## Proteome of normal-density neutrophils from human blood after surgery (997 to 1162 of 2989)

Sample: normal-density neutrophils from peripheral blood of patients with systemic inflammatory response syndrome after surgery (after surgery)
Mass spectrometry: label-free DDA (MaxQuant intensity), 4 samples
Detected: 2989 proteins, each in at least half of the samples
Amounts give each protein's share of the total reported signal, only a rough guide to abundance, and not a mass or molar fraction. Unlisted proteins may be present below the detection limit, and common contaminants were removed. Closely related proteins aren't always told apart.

{"symbol": "TPR", "protein_name": "Nucleoprotein TPR", "abundance (ppm)": 84, "found_in": "4/4"}
{"symbol": "PAFAH1B2", "protein_name": "Platelet-activating factor acetylhydrolase IB subunit alpha2", "abundance (ppm)": 84, "found_in": "4/4"}
{"symbol": "PIP4K2A", "protein_name": "Phosphatidylinositol 5-phosphate 4-kinase type-2 alpha", "abundance (ppm)": 84, "found_in": "4/4"}
{"symbol": "CNDP2", "protein_name": "Cytosolic non-specific dipeptidase", "abundance (ppm)": 84, "found_in": "4/4"}
{"symbol": "PPM1B", "protein_name": "Protein phosphatase 1B", "abundance (ppm)": 84, "found_in": "4/4"}
{"symbol": "MBOAT7", "protein_name": "Membrane-bound acylglycerophosphatidylinositol O-acyltransferase MBOAT7", "abundance (ppm)": 84, "found_in": "4/4"}
{"symbol": "RGS14", "protein_name": "Regulator of G-protein signaling 14", "abundance (ppm)": 83, "found_in": "4/4"}
{"symbol": "CARHSP1", "protein_name": "Calcium-regulated heat-stable protein 1", "abundance (ppm)": 83, "found_in": "4/4"}
{"symbol": "WDFY1", "protein_name": "WD repeat and FYVE domain-containing protein 1", "abundance (ppm)": 83, "found_in": "4/4"}
{"symbol": "NEK9", "protein_name": "Serine/threonine-protein kinase Nek9", "abundance (ppm)": 83, "found_in": "4/4"}
{"symbol": "SDHA", "protein_name": "Succinate dehydrogenase [ubiquinone] flavoprotein subunit, mitochondrial", "abundance (ppm)": 83, "found_in": "4/4"}
{"symbol": "PRPS2", "protein_name": "Ribose-phosphate pyrophosphokinase 2", "abundance (ppm)": 83, "found_in": "4/4"}
{"symbol": "LIMD2", "protein_name": "LIM domain-containing protein 2", "abundance (ppm)": 82, "found_in": "4/4"}
{"symbol": "PRPF19", "protein_name": "Pre-mRNA-processing factor 19", "abundance (ppm)": 82, "found_in": "4/4"}
{"symbol": "ETF1", "protein_name": "Eukaryotic peptide chain release factor subunit 1", "abundance (ppm)": 82, "found_in": "4/4"}
{"symbol": "FKBP3", "protein_name": "Peptidyl-prolyl cis-trans isomerase FKBP3", "abundance (ppm)": 82, "found_in": "4/4"}
{"symbol": "TF", "protein_name": "Serotransferrin", "abundance (ppm)": 82, "found_in": "4/4"}
{"symbol": "DOK3", "protein_name": "Docking protein 3", "abundance (ppm)": 82, "found_in": "4/4"}
{"symbol": "GPAT3", "protein_name": "Glycerol-3-phosphate acyltransferase 3", "abundance (ppm)": 82, "found_in": "4/4"}
{"symbol": "MAPK3", "protein_name": "Mitogen-activated protein kinase 3", "abundance (ppm)": 81, "found_in": "4/4"}
{"symbol": "STAG2", "protein_name": "Cohesin subunit SA-2", "abundance (ppm)": 81, "found_in": "4/4"}
{"symbol": "GET3", "protein_name": "ATPase GET3", "abundance (ppm)": 81, "found_in": "4/4"}
{"symbol": "COX6B1", "protein_name": "Cytochrome c oxidase subunit 6B1", "abundance (ppm)": 81, "found_in": "4/4"}
{"symbol": "FN1", "protein_name": "Fibronectin", "abundance (ppm)": 81, "found_in": "4/4"}
{"symbol": "HMGA1", "protein_name": "High mobility group protein HMG-I/HMG-Y", "abundance (ppm)": 81, "found_in": "4/4"}
{"symbol": "ARF6", "protein_name": "ADP-ribosylation factor 6", "abundance (ppm)": 81, "found_in": "4/4"}
{"symbol": "AP3B1", "protein_name": "AP-3 complex subunit beta-1", "abundance (ppm)": 81, "found_in": "4/4"}
{"symbol": "PSTPIP2", "protein_name": "Proline-serine-threonine phosphatase-interacting protein 2", "abundance (ppm)": 81, "found_in": "4/4"}
{"symbol": "FCER1G", "protein_name": "High affinity immunoglobulin epsilon receptor subunit gamma", "abundance (ppm)": 80, "found_in": "4/4"}
{"symbol": "EIF2AK2", "protein_name": "Interferon-induced, double-stranded RNA-activated protein kinase", "abundance (ppm)": 80, "found_in": "4/4"}
{"symbol": "ADAR", "protein_name": "Double-stranded RNA-specific adenosine deaminase", "abundance (ppm)": 80, "found_in": "4/4"}
{"symbol": "SVIP", "protein_name": "Small VCP/p97-interacting protein", "abundance (ppm)": 80, "found_in": "4/4"}
{"symbol": "SNRPD1", "protein_name": "Small nuclear ribonucleoprotein Sm D1", "abundance (ppm)": 80, "found_in": "4/4"}
{"symbol": "NIPSNAP3A", "protein_name": "Protein NipSnap homolog 3A", "abundance (ppm)": 80, "found_in": "4/4"}
{"symbol": "SAFB", "protein_name": "Scaffold attachment factor B1", "abundance (ppm)": 79, "found_in": "4/4"}
{"symbol": "GLA", "protein_name": "Alpha-galactosidase A", "abundance (ppm)": 79, "found_in": "4/4"}
{"symbol": "PLXNC1", "protein_name": "Plexin-C1", "abundance (ppm)": 79, "found_in": "4/4"}
{"symbol": "GNB4", "protein_name": "Guanine nucleotide-binding protein subunit beta-4", "abundance (ppm)": 79, "found_in": "4/4"}
{"symbol": "GRIPAP1", "protein_name": "GRIP1-associated protein 1", "abundance (ppm)": 79, "found_in": "4/4"}
{"symbol": "VAMP7", "protein_name": "Vesicle-associated membrane protein 7", "abundance (ppm)": 79, "found_in": "4/4"}
{"symbol": "HSD17B4", "protein_name": "Peroxisomal multifunctional enzyme type 2", "abundance (ppm)": 79, "found_in": "4/4"}
{"symbol": "EIF3M", "protein_name": "Eukaryotic translation initiation factor 3 subunit M", "abundance (ppm)": 78, "found_in": "4/4"}
{"symbol": "HDAC1", "protein_name": "Histone deacetylase 1", "abundance (ppm)": 78, "found_in": "4/4"}
{"symbol": "ERH", "protein_name": "Enhancer of rudimentary homolog", "abundance (ppm)": 78, "found_in": "4/4"}
{"symbol": "RPS6", "protein_name": "Small ribosomal subunit protein eS6", "abundance (ppm)": 78, "found_in": "4/4"}
{"symbol": "MOB3A", "protein_name": "MOB kinase activator 3A", "abundance (ppm)": 77, "found_in": "4/4"}
{"symbol": "STRN", "protein_name": "Striatin", "abundance (ppm)": 77, "found_in": "4/4"}
{"symbol": "RPL17", "protein_name": "Large ribosomal subunit protein uL22", "abundance (ppm)": 77, "found_in": "4/4"}
{"symbol": "SULT1B1", "protein_name": "Sulfotransferase 1B1", "abundance (ppm)": 77, "found_in": "4/4"}
{"symbol": "IGKC", "protein_name": "Immunoglobulin kappa constant", "abundance (ppm)": 77, "found_in": "4/4"}
{"symbol": "SERPINB8", "protein_name": "Serpin B8", "abundance (ppm)": 77, "found_in": "4/4"}
{"symbol": "GNAQ", "protein_name": "Guanine nucleotide-binding protein G(q) subunit alpha", "abundance (ppm)": 77, "found_in": "4/4"}
{"symbol": "TXNDC5", "protein_name": "Thioredoxin domain-containing protein 5", "abundance (ppm)": 77, "found_in": "4/4"}
{"symbol": "FAH", "protein_name": "Fumarylacetoacetase", "abundance (ppm)": 76, "found_in": "4/4"}
{"symbol": "TIMP2", "protein_name": "Metalloproteinase inhibitor 2", "abundance (ppm)": 76, "found_in": "3/4"}
{"symbol": "NACA", "protein_name": "Nascent polypeptide-associated complex subunit alpha", "abundance (ppm)": 76, "found_in": "4/4"}
{"symbol": "ADAM8", "protein_name": "Disintegrin and metalloproteinase domain-containing protein 8", "abundance (ppm)": 76, "found_in": "4/4"}
{"symbol": "RBM25", "protein_name": "RNA-binding protein 25", "abundance (ppm)": 76, "found_in": "4/4"}
{"symbol": "CROCC", "protein_name": "Rootletin", "abundance (ppm)": 76, "found_in": "4/4"}
{"symbol": "SUGT1", "protein_name": "Protein SGT1 homolog", "abundance (ppm)": 76, "found_in": "4/4"}
{"symbol": "PSMD5", "protein_name": "26S proteasome non-ATPase regulatory subunit 5", "abundance (ppm)": 76, "found_in": "4/4"}
{"symbol": "METAP2", "protein_name": "Methionine aminopeptidase 2", "abundance (ppm)": 76, "found_in": "4/4"}
{"symbol": "SCFD1", "protein_name": "Sec1 family domain-containing protein 1", "abundance (ppm)": 76, "found_in": "4/4"}
{"symbol": "MEFV", "protein_name": "Pyrin", "abundance (ppm)": 75, "found_in": "4/4"}
{"symbol": "HCFC1", "protein_name": "Host cell factor 1", "abundance (ppm)": 75, "found_in": "4/4"}
{"symbol": "NANS", "protein_name": "N-acetylneuraminate-9-phosphate synthase", "abundance (ppm)": 75, "found_in": "4/4"}
{"symbol": "CPNE2", "protein_name": "Copine-2", "abundance (ppm)": 75, "found_in": "4/4"}
{"symbol": "POR", "protein_name": "NADPH--cytochrome P450 reductase", "abundance (ppm)": 75, "found_in": "4/4"}
{"symbol": "MAPKAPK3", "protein_name": "MAP kinase-activated protein kinase 3", "abundance (ppm)": 75, "found_in": "4/4"}
{"symbol": "NUDC", "protein_name": "Nuclear migration protein nudC", "abundance (ppm)": 75, "found_in": "4/4"}
{"symbol": "MAP1S", "protein_name": "Microtubule-associated protein 1S", "abundance (ppm)": 75, "found_in": "4/4"}
{"symbol": "TXNL1", "protein_name": "Thioredoxin-like protein 1", "abundance (ppm)": 75, "found_in": "4/4"}
{"symbol": "ROCK2", "protein_name": "Rho-associated protein kinase 2", "abundance (ppm)": 74, "found_in": "4/4"}
{"symbol": "NAP1L1", "protein_name": "Nucleosome assembly protein 1-like 1", "abundance (ppm)": 74, "found_in": "4/4"}
{"symbol": "VPS37B", "protein_name": "Vacuolar protein sorting-associated protein 37B", "abundance (ppm)": 74, "found_in": "4/4"}
{"symbol": "UPF1", "protein_name": "Regulator of nonsense transcripts 1", "abundance (ppm)": 73, "found_in": "4/4"}
{"symbol": "LYPLA2", "protein_name": "Acyl-protein thioesterase 2", "abundance (ppm)": 73, "found_in": "4/4"}
{"symbol": "THRAP3", "protein_name": "Thyroid hormone receptor-associated protein 3", "abundance (ppm)": 73, "found_in": "4/4"}
{"symbol": "PPP6R1", "protein_name": "Serine/threonine-protein phosphatase 6 regulatory subunit 1", "abundance (ppm)": 73, "found_in": "4/4"}
{"symbol": "MAP2K1", "protein_name": "Dual specificity mitogen-activated protein kinase kinase 1", "abundance (ppm)": 73, "found_in": "4/4"}
{"symbol": "DPP7", "protein_name": "Dipeptidyl peptidase 2", "abundance (ppm)": 73, "found_in": "4/4"}
{"symbol": "RPL7A", "protein_name": "Large ribosomal subunit protein eL8", "abundance (ppm)": 73, "found_in": "4/4"}
{"symbol": "PRDX1", "protein_name": "Peroxiredoxin-1", "abundance (ppm)": 73, "found_in": "3/4"}
{"symbol": "OGDH", "protein_name": "2-oxoglutarate dehydrogenase complex component E1", "abundance (ppm)": 72, "found_in": "4/4"}
{"symbol": "SNX2", "protein_name": "Sorting nexin-2", "abundance (ppm)": 72, "found_in": "4/4"}
{"symbol": "PARP1", "protein_name": "Poly [ADP-ribose] polymerase 1", "abundance (ppm)": 72, "found_in": "4/4"}
{"symbol": "SWAP70", "protein_name": "Switch-associated protein 70", "abundance (ppm)": 72, "found_in": "4/4"}
{"symbol": "IMPA2", "protein_name": "Inositol monophosphatase 2", "abundance (ppm)": 72, "found_in": "4/4"}
{"symbol": "SH3BP1", "protein_name": "SH3 domain-binding protein 1", "abundance (ppm)": 71, "found_in": "4/4"}
{"symbol": "TNFAIP8L2", "protein_name": "Tumor necrosis factor alpha-induced protein 8-like protein 2", "abundance (ppm)": 71, "found_in": "4/4"}
{"symbol": "PGRMC2", "protein_name": "Membrane-associated progesterone receptor component 2", "abundance (ppm)": 71, "found_in": "4/4"}
{"symbol": "RPL36", "protein_name": "Large ribosomal subunit protein eL36", "abundance (ppm)": 71, "found_in": "3/4"}
{"symbol": "NEDD8", "protein_name": "Ubiquitin-like protein NEDD8", "abundance (ppm)": 71, "found_in": "3/4"}
{"symbol": "MAP2K2", "protein_name": "Dual specificity mitogen-activated protein kinase kinase 2", "abundance (ppm)": 71, "found_in": "4/4"}
{"symbol": "MOB4", "protein_name": "MOB-like protein phocein", "abundance (ppm)": 71, "found_in": "4/4"}
{"symbol": "FDPS", "protein_name": "Farnesyl pyrophosphate synthase", "abundance (ppm)": 71, "found_in": "4/4"}
{"symbol": "RAB11FIP1", "protein_name": "Rab11 family-interacting protein 1", "abundance (ppm)": 71, "found_in": "4/4"}
{"symbol": "TARDBP", "protein_name": "TAR DNA-binding protein 43", "abundance (ppm)": 71, "found_in": "4/4"}
{"symbol": "DPYD", "protein_name": "Dihydropyrimidine dehydrogenase [NADP(+)]", "abundance (ppm)": 71, "found_in": "4/4"}
{"symbol": "SOD1", "protein_name": "Superoxide dismutase [Cu-Zn]", "abundance (ppm)": 71, "found_in": "4/4"}
{"symbol": "RRAGC/RRAGD", "protein_name": "Ras-related GTP-binding protein C", "abundance (ppm)": 70, "found_in": "4/4"}
{"symbol": "HSD17B10", "protein_name": "3-hydroxyacyl-CoA dehydrogenase type-2", "abundance (ppm)": 70, "found_in": "4/4"}
{"symbol": "IPO7", "protein_name": "Importin-7", "abundance (ppm)": 70, "found_in": "3/4"}
{"symbol": "TOM1", "protein_name": "Target of Myb1 membrane trafficking protein", "abundance (ppm)": 70, "found_in": "4/4"}
{"symbol": "GALNT1", "protein_name": "Polypeptide N-acetylgalactosaminyltransferase 1", "abundance (ppm)": 70, "found_in": "4/4"}
{"symbol": "BANF1", "protein_name": "Barrier-to-autointegration factor", "abundance (ppm)": 70, "found_in": "4/4"}
{"symbol": "EML2", "protein_name": "Echinoderm microtubule-associated protein-like 2", "abundance (ppm)": 70, "found_in": "4/4"}
{"symbol": "NUDT5", "protein_name": "ADP-sugar pyrophosphatase", "abundance (ppm)": 70, "found_in": "4/4"}
{"symbol": "XPO7", "protein_name": "Exportin-7", "abundance (ppm)": 70, "found_in": "4/4"}
{"symbol": "STRAP", "protein_name": "Serine-threonine kinase receptor-associated protein", "abundance (ppm)": 70, "found_in": "4/4"}
{"symbol": "RBM8A", "protein_name": "RNA-binding protein 8A", "abundance (ppm)": 70, "found_in": "4/4"}
{"symbol": "PSMD1", "protein_name": "26S proteasome non-ATPase regulatory subunit 1", "abundance (ppm)": 69, "found_in": "4/4"}
{"symbol": "RPL13", "protein_name": "Large ribosomal subunit protein eL13", "abundance (ppm)": 69, "found_in": "4/4"}
{"symbol": "NNT", "protein_name": "NAD(P) transhydrogenase, mitochondrial", "abundance (ppm)": 68, "found_in": "4/4"}
{"symbol": "H1-4", "protein_name": "Histone H1.4", "abundance (ppm)": 68, "found_in": "2/4"}
{"symbol": "KHDRBS1", "protein_name": "KH domain-containing, RNA-binding, signal transduction-associated protein 1", "abundance (ppm)": 68, "found_in": "4/4"}
{"symbol": "SEC22B", "protein_name": "Vesicle-trafficking protein SEC22b", "abundance (ppm)": 68, "found_in": "4/4"}
{"symbol": "BROX", "protein_name": "BRO1 domain-containing protein BROX", "abundance (ppm)": 68, "found_in": "4/4"}
{"symbol": "SYNE2", "protein_name": "Nesprin-2", "abundance (ppm)": 68, "found_in": "4/4"}
{"symbol": "UBLCP1", "protein_name": "Ubiquitin-like domain-containing CTD phosphatase 1", "abundance (ppm)": 68, "found_in": "4/4"}
{"symbol": "CASP3", "protein_name": "Caspase-3", "abundance (ppm)": 68, "found_in": "4/4"}
{"symbol": "ETFA", "protein_name": "Electron transfer flavoprotein subunit alpha, mitochondrial", "abundance (ppm)": 68, "found_in": "4/4"}
{"symbol": "PSMC1", "protein_name": "26S proteasome regulatory subunit 4", "abundance (ppm)": 67, "found_in": "4/4"}
{"symbol": "RPA1", "protein_name": "Replication protein A 70 kDa DNA-binding subunit", "abundance (ppm)": 67, "found_in": "4/4"}
{"symbol": "SF1", "protein_name": "Splicing factor 1", "abundance (ppm)": 67, "found_in": "4/4"}
{"symbol": "MYO9B", "protein_name": "Unconventional myosin-IXb", "abundance (ppm)": 67, "found_in": "4/4"}
{"symbol": "PTPA", "protein_name": "Serine/threonine-protein phosphatase 2A activator", "abundance (ppm)": 67, "found_in": "4/4"}
{"symbol": "RPS6KA3", "protein_name": "Ribosomal protein S6 kinase alpha-3", "abundance (ppm)": 66, "found_in": "4/4"}
{"symbol": "KLC1", "protein_name": "Kinesin light chain 1", "abundance (ppm)": 66, "found_in": "4/4"}
{"symbol": "TBCB", "protein_name": "Tubulin-folding cofactor B", "abundance (ppm)": 66, "found_in": "4/4"}
{"symbol": "WASHC5", "protein_name": "WASH complex subunit 5", "abundance (ppm)": 66, "found_in": "4/4"}
{"symbol": "LPGAT1", "protein_name": "Acyl-CoA:lysophosphatidylglycerol acyltransferase 1", "abundance (ppm)": 66, "found_in": "4/4"}
{"symbol": "PSMC4", "protein_name": "26S proteasome regulatory subunit 6B", "abundance (ppm)": 66, "found_in": "4/4"}
{"symbol": "TECR", "protein_name": "Very-long-chain enoyl-CoA reductase", "abundance (ppm)": 66, "found_in": "4/4"}
{"symbol": "COPE", "protein_name": "Coatomer subunit epsilon", "abundance (ppm)": 66, "found_in": "4/4"}
{"symbol": "SLC25A10", "protein_name": "Mitochondrial dicarboxylate carrier", "abundance (ppm)": 65, "found_in": "4/4"}
{"symbol": "EIF2S2", "protein_name": "Eukaryotic translation initiation factor 2 subunit 2", "abundance (ppm)": 65, "found_in": "4/4"}
{"symbol": "PKN1", "protein_name": "Serine/threonine-protein kinase N1", "abundance (ppm)": 65, "found_in": "4/4"}
{"symbol": "PRKAR2A", "protein_name": "cAMP-dependent protein kinase type II-alpha regulatory subunit", "abundance (ppm)": 65, "found_in": "4/4"}
{"symbol": "RPS19", "protein_name": "Small ribosomal subunit protein eS19", "abundance (ppm)": 64, "found_in": "4/4"}
{"symbol": "STK26", "protein_name": "Serine/threonine-protein kinase 26", "abundance (ppm)": 64, "found_in": "4/4"}
{"symbol": "LITAF", "protein_name": "Lipopolysaccharide-induced tumor necrosis factor-alpha factor", "abundance (ppm)": 64, "found_in": "3/4"}
{"symbol": "RPL31", "protein_name": "Large ribosomal subunit protein eL31", "abundance (ppm)": 64, "found_in": "4/4"}
{"symbol": "VRK1", "protein_name": "Serine/threonine-protein kinase VRK1", "abundance (ppm)": 64, "found_in": "4/4"}
{"symbol": "RIPOR2", "protein_name": "Rho family-interacting cell polarization regulator 2", "abundance (ppm)": 64, "found_in": "4/4"}
{"symbol": "ANKFY1", "protein_name": "Rabankyrin-5", "abundance (ppm)": 64, "found_in": "4/4"}
{"symbol": "DCPS", "protein_name": "m7GpppX diphosphatase", "abundance (ppm)": 64, "found_in": "4/4"}
{"symbol": "PPM1F", "protein_name": "Protein phosphatase 1F", "abundance (ppm)": 64, "found_in": "4/4"}
{"symbol": "TMED10", "protein_name": "Transmembrane emp24 domain-containing protein 10", "abundance (ppm)": 63, "found_in": "4/4"}
{"symbol": "DIAPH2", "protein_name": "Protein diaphanous homolog 2", "abundance (ppm)": 63, "found_in": "4/4"}
{"symbol": "VPS26C", "protein_name": "Vacuolar protein sorting-associated protein 26C", "abundance (ppm)": 63, "found_in": "4/4"}
{"symbol": "MARS1", "protein_name": "Methionine--tRNA ligase, cytoplasmic", "abundance (ppm)": 63, "found_in": "4/4"}
{"symbol": "CD101", "protein_name": "Immunoglobulin superfamily member 2", "abundance (ppm)": 63, "found_in": "4/4"}
{"symbol": "EIF4A2", "protein_name": "Eukaryotic initiation factor 4A-II", "abundance (ppm)": 63, "found_in": "4/4"}
{"symbol": "PTPN12", "protein_name": "Tyrosine-protein phosphatase non-receptor type 12", "abundance (ppm)": 63, "found_in": "4/4"}
{"symbol": "PLD1", "protein_name": "Phospholipase D1", "abundance (ppm)": 63, "found_in": "4/4"}
{"symbol": "HEBP1", "protein_name": "Heme-binding protein 1", "abundance (ppm)": 62, "found_in": "4/4"}
{"symbol": "NUDT21", "protein_name": "Cleavage and polyadenylation specificity factor subunit 5", "abundance (ppm)": 62, "found_in": "4/4"}
{"symbol": "CHP1", "protein_name": "Calcineurin B homologous protein 1", "abundance (ppm)": 62, "found_in": "4/4"}
{"symbol": "CNPY3", "protein_name": "Protein canopy homolog 3", "abundance (ppm)": 62, "found_in": "4/4"}
{"symbol": "AHCYL1/AHCYL2", "protein_name": "S-adenosylhomocysteine hydrolase-like protein 1", "abundance (ppm)": 62, "found_in": "4/4"}
{"symbol": "EIF3F", "protein_name": "Eukaryotic translation initiation factor 3 subunit F", "abundance (ppm)": 62, "found_in": "4/4"}
{"symbol": "LNPK", "protein_name": "Endoplasmic reticulum junction formation protein lunapark", "abundance (ppm)": 62, "found_in": "4/4"}
{"symbol": "KBTBD11", "protein_name": "Kelch repeat and BTB domain-containing protein 11", "abundance (ppm)": 62, "found_in": "4/4"}
{"symbol": "RPL18A", "protein_name": "Large ribosomal subunit protein eL20", "abundance (ppm)": 62, "found_in": "4/4"}
{"symbol": "MYDGF", "protein_name": "Myeloid-derived growth factor", "abundance (ppm)": 61, "found_in": "4/4"}